== Cavia porcellus SYPL1 (MARVEL domain-containing protein) [A0A286XLE6] ==

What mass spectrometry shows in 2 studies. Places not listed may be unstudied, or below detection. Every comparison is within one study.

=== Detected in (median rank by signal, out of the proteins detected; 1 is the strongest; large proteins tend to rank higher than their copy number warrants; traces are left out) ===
cochlea	no. 640 of 1300 (1 study)
sclera	no. 1800 of 6100 (1 study)
choroid	no. 2000 of 6700 (1 study)
retina	no. 3800 of 6600 (1 study)